**dhs-19 – DeHydrogenases, Short chain, Caenorhabditis elegans [Q22392]**

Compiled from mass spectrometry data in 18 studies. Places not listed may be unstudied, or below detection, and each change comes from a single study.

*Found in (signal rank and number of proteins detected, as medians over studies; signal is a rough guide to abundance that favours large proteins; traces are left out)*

- dauer larva: #770 of 3100 (1 study)
- adult worm: #1000 of 1900 (1 study)
- whole worm: #940 of 1400 (1 study)
- whole body: #2000 of 5100 (4 studies, 1700 to 2200)
- whole organism: #1800 of 3800 (5 studies, 1500 to 2000)
- whole animal: #3000 of 5500 (2 studies, 2500 to 3400)
- young adult: #3500 of 5400 (1 study)

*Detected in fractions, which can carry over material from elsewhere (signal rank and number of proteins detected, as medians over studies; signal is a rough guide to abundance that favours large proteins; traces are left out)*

- whole-animal lysate, insoluble fraction: #500 of 2700 (1 study)
- whole-animal lysate, soluble fraction: #870 of 4000 (1 study)

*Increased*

- single whole adult Caenorhabditis elegans worms | adult day 10 vs adult day 1 | 3.4-fold (n=10)
- single whole adult Caenorhabditis elegans worms | adult day 5 vs adult day 1 | 2.9-fold (n=11)
- whole adult Caenorhabditis elegans worms fed E. coli HT115 | adult day 12 vs adult day 2, both control RNAi | 2.4-fold (n=5)

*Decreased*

- whole L1 larvae of Caenorhabditis elegans (wild type N2) | UV-B (60 mJ/cm2, 6 h) vs mock treatment | 1.5-fold (n=5)
- whole daf-2(e1370) mutant Caenorhabditis elegans larvae | L3 larvae (exiting dauer) vs dauer larvae | 44-fold (n=3)
- whole 4-day-old adult Caenorhabditis elegans EG1285 unc-47p::GFP GABAergic reporter worms | 200 µg/mL silica nanoparticles vs water mock control | 2.1-fold (n=6)

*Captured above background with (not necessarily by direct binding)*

- streptavidin pull-downs from whole-worm lysates of Caenorhabditis elegans | SUTU-7::TurboID pull-down vs rab-3 promoter TurboID control pull-down | 11-fold (n=3)